PF3D7_0310600.1 (Eukaryotic translation initiation factor 3 subunit K) in Plasmodium falciparum [Q9NFE6]

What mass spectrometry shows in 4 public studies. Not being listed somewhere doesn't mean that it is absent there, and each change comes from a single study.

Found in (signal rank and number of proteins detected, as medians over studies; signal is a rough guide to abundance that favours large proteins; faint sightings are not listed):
- cultured cells; rank 510 of 3800 (2 studies, 300 to 720)
- asexual blood stage (Plasmodium falciparum with Homo sapiens); rank 1000 of 5900 (1 study)
- gametocytes; rank 890 of 4300 (1 study)
- stage V gametocytes; rank 1200 of 2300 (1 study)